## Lx3 (Lipoxygenase) in Glycine max [B3TDK6]

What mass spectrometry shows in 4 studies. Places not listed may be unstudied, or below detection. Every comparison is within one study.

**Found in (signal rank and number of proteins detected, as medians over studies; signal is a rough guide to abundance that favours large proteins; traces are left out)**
- radicle; #2 of 3100 (1 study)
- root; #15 of 5500 (1 study)
- seed; #9 of 98 (1 study)

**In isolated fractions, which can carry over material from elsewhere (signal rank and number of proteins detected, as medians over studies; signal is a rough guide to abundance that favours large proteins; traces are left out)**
- seed, protein isolate; #9 of 220 (1 study)

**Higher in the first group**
- flooding (2 days) vs non-flooded, in wild type, in roots including hypocotyl of 4-day-old soybean seedlings, cultivar Enrei: 1.6x (n=3)
- flooding (2 days) vs non-flooded, in mutant line, in roots including hypocotyl of 4-day-old soybean seedlings, flooding-tolerant mutant line: 1.8x (n=3)